Os01g0925800 – E2 ubiquitin-conjugating enzyme in Oryza sativa

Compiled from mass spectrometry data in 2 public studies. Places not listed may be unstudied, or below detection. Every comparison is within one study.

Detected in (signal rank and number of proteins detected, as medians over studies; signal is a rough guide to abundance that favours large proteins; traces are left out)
- leaf — rank 3500 of 7700 (2 studies, 2600 to 4400)
- seed — rank 3900 of 6000 (1 study)

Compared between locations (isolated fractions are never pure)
- seed vs leaf [Oryza sativa]: 1.8-fold lower (n=3)